# Dolichyl-diphosphooligosaccharide--protein glycosyltransferase subunit 1 (Rpn1) in Rattus norvegicus

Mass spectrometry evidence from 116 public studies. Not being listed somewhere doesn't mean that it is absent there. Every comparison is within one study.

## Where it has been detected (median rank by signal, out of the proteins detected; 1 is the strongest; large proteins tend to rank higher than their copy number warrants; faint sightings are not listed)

- prostate [no. 42 of 3900 (1 study)]
- R28 cells [no. 49 of 4200 (1 study)]
- submandibular gland [no. 72 of 4700 (1 study)]
- RCS cells [no. 84 of 3400 (1 study)]
- primitive heart tube [no. 150 of 7100 (1 study)]
- heart primordium [no. 160 of 7200 (1 study)]
- spermatocytes [no. 120 of 4300 (1 study)]
- cardiac fibroblasts [no. 98 of 2800 (1 study)]
- INS-1E cells [no. 150 of 6300 (2 studies, 89 to 210)]
- spermatids [no. 140 of 4200 (1 study)]
- Sertoli cells [no. 140 of 4400 (1 study)]
- cardiomyocyte-neuron co-culture [no. 120 of 2500 (1 study)]
- INS-1 832/13 cells [no. 150 of 3200 (1 study)]
- INS-1 cells [no. 190 of 5000 (1 study)]
- oligodendrocyte precursor cells [no. 160 of 3400 (1 study)]
- biotube graft [no. 110 of 1600 (1 study)]
- cortical neurons [no. 190 of 3300 (2 studies, 170 to 200)]
- liver microtissues [no. 100 of 880 (1 study)]
- bone marrow mesenchymal stromal cells [no. 290 of 7300 (1 study)]
- neurointermediate lobe of pituitary [no. 300 of 7400 (2 studies, 300 to 310)]
- cultured neuronal cells [no. 310 of 6300 (1 study)]
- astrocytes [no. 180 of 2200 (2 studies, 150 to 220)]
- cardiomyocytes [no. 260 of 3500 (4 studies, 180 to 660)]
- tendon [no. 68 of 220 (1 study)]
- liver [no. 280 of 3300 (13 studies, middle half 190 to 320)]
- ovary [no. 240 of 2400 (1 study)]
- PC12 cells [no. 300 of 3600 (1 study)]
- glomerulus [no. 410 of 6200 (1 study)]
- C6 cells [no. 180 of 1100 (2 studies, 140 to 220)]
- primary hepatocytes [no. 260 of 2200 (1 study)]
- skin [no. 160 of 780 (1 study)]
- left atrium [no. 420 of 5600 (1 study)]
- right atrium [no. 430 of 5700 (1 study)]
- kidney tubules [no. 450 of 5900 (1 study)]
- cochlea [no. 270 of 2000 (1 study)]
- thymus [no. 370 of 3800 (1 study)]
- NR8383 cells [no. 390 of 3700 (2 studies, 290 to 490)]
- trigeminal ganglion [no. 500 of 4800 (1 study)]
- left ventricle [no. 540 of 5400 (1 study)]
- testis [no. 410 of 3000 (4 studies, 340 to 460)]
- colon [no. 320 of 1800 (1 study)]
- lung [no. 550 of 5100 (3 studies, 540 to 650)]
- periodontal ligament [no. 120 of 190 (1 study)]
- blood [no. 320 of 1400 (1 study)]
- heart ventricle [no. 410 of 2100 (1 study)]
- NR8383 macrophages [no. 320 of 1300 (1 study)]
- atrial cardiomyocytes [no. 650 of 4400 (1 study)]
- right ventricle [no. 570 of 3200 (2 studies, 560 to 590)]
- kidney [no. 660 of 4000 (6 studies, 440 to 880)]
- spleen [no. 580 of 2600 (1 study)]
- lateral septum [no. 700 of 3800 (1 study)]
- ependymal cells [no. 400 of 1100 (1 study)]
- heart left ventricle [no. 680 of 3300 (4 studies, 370 to 1200)]
- medial amygdala [no. 840 of 4500 (1 study)]
- skeletal muscle [no. 660 of 2600 (2 studies, 630 to 700)]
- hippocampus [no. 850 of 4200 (10 studies, middle half 560 to 940)]
- cerebellar white matter [no. 950 of 4900 (1 study)]
- frontal cortex [no. 1100 of 5800 (2 studies, 640 to 1600)]
- cerebellum molecular layer [no. 1100 of 5100 (1 study)]
- neocortex [no. 880 of 3300 (1 study)]
- spinal cord [no. 1200 of 5500 (4 studies, 880 to 2500)]
- medial prefrontal cortex [no. 1100 of 4500 (1 study)]
- cerebral cortex [no. 1100 of 3900 (1 study)]
- nucleus accumbens [no. 1400 of 5900 (2 studies, 920 to 1800)]
- brain [no. 1100 of 2800 (7 studies, 600 to 1400)]
- heart [no. 1000 of 2100 (11 studies, middle half 840 to 1300)]
- muscle [no. 880 of 1400 (1 study)]
- spinal dorsal horn [no. 990 of 1700 (1 study)]

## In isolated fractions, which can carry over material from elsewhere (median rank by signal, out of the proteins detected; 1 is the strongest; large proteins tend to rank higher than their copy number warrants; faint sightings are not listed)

- L6 myoblasts, membranes [no. 23 of 6200 (1 study)]
- INS-1E cells, membranes [no. 48 of 9300 (1 study)]
- spermatids, manchette [no. 110 of 1700 (1 study)]
- liver, microsomes [no. 220 of 5400 (1 study)]
- cardiomyocytes, membranes and myofilaments [no. 130 of 1500 (1 study)]
- right ventricle, mitochondria [no. 190 of 2500 (1 study)]
- frontal cortex, synaptosomes [no. 320 of 6700 (1 study)]
- spleen, extracellular matrix extract [no. 88 of 480 (1 study)]
- INS-1E cells, nucleus [no. 400 of 9300 (1 study)]
- cultured neurons, membranes [no. 260 of 2300 (1 study)]
- hippocampus, synaptosomes [no. 280 of 2100 (1 study)]
- PC12 cells, culture medium [no. 210 of 1200 (1 study)]
- hippocampus, synaptoneurosomes [no. 380 of 3800 (1 study)]
- prefrontal cortex, synaptosomes [no. 280 of 1800 (1 study)]
- striatum, membranes [no. 600 of 2400 (1 study)]

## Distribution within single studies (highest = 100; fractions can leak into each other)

- liver 100, testis 44, kidney 27, lung 26, down to heart 11
- liver 100, testis 65, kidney 39, brain 26
- fractions of INS-1E cells: membranes 100, whole 35, nucleus 31, cytoplasm 1

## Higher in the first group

- angiotumoroid (tumor cells plus microvascular fragments) vs tumor cell spheroid, in angiotumoroids of primary rat breast tumor cells co-cultured with adipose-derived microvascular fragments in low-attachment culture vs spheroids of primary rat breast tumor cells grown in low-attachment culture: 1.7x (n=4)
- myocardial infarction vs sham operation, 15 days after operation, in heart tissue of rats: 2.2x (n=3)
- 15 days vs day of myocardial infarction, untreated, in heart tissue of rats: 2.1x (n=3)

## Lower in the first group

- 3 days of differentiation vs undifferentiated myoblasts, in membrane-enriched fraction of rat L6 myoblast cell line differentiated into myotubes: 1.3x (n=3)
- 7-day myotubes vs undifferentiated myoblasts, in membrane-enriched fraction of rat L6 myoblast cell line differentiated into myotubes: 1.8x (n=3)
- VAMP7 knockout vs wild type, in secreted proteins in the culture medium of rat PC12 cells: 9.2x (n=3)

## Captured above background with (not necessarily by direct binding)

- Tent5a wild-type pull-down vs uninduced control pull-down, in anti-HA pull-downs from rat INS-1E cells: 7.5x (n=4)
- catalytically inactive Tent5a M1 pull-down vs uninduced control pull-down, in anti-HA pull-downs from rat INS-1E cells: 5.2x (n=4)
- PDE2A2-mCherry pull-down vs mCherry alone, in RFP-Trap pull-downs from neonatal rat ventricular myocytes: 3.9x (n=3)
- PDE3A1-mCherry pull-down vs mCherry alone, in RFP-Trap pull-downs from neonatal rat ventricular myocytes: 3.4x (n=3)

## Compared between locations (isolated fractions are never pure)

- synaptic vesicle fraction vs synaptosome fraction, in Rattus norvegicus brain: 3.9x lower (n=3)
- brain vs liver, in Rattus norvegicus: 3.7x lower (n=3)
- cardiac fibroblasts vs cardiomyocytes, in Rattus norvegicus: 1.5x higher (n=3)
- cytoplasm vs total lysate, in Rattus norvegicus INS-1E cells: 89x lower (n=3)
- membrane fraction vs total lysate, in Rattus norvegicus INS-1E cells: 2.4x higher (n=3)
- kidney vs liver, in Rattus norvegicus: 2.6x lower (n=3)
- liver vs brain, in Rattus norvegicus: 6.5x higher (n=8, technical repeats)
- skeletal muscle vs liver, both fresh frozen, in Rattus norvegicus: 7.7x lower (n=4)
- testis vs liver, both fresh frozen, in Rattus norvegicus: 2.2x lower (n=4)